## Coiled-coil domain-containing protein 86 (Dmel\CG14210), Drosophila melanogaster

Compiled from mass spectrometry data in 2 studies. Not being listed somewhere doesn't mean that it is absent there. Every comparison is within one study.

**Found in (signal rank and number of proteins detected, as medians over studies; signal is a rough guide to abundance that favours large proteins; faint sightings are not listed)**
larva — no. 1600 of 5000 (1 study)
prepupa — no. 3000 of 6900 (1 study)

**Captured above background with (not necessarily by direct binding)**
H2A.Z-FlagHA pull-down vs control pull-down [anti-FLAG pull-downs from Drosophila melanogaster ovaries]: quantified only in H2A.Z bait (n=3)